**BP3574 (Branched-chain amino acid transport permease), Bordetella pertussis**

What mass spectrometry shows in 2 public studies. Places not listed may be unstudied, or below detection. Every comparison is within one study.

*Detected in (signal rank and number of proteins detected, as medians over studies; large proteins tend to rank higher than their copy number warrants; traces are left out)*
* cultured cells; #1000 of 2300 (1 study)

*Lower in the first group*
* Bordetella pertussis Tohama I cultured in Steiner-Scholte medium; iron-depleted vs iron-replete medium, wild type: quantified only in WT iron-replete (n=4)
* Bordetella pertussis Tohama I cultured in Steiner-Scholte medium; iron-depleted vs iron-replete medium, hfq mutant: quantified only in hfq mutant iron-replete (n=4)
* Bordetella pertussis Tohama I cells grown in Stainer-Scholte medium; 50 mM MgSO4 modulating conditions vs non-modulating conditions, in wild type: 1.6x (n=5)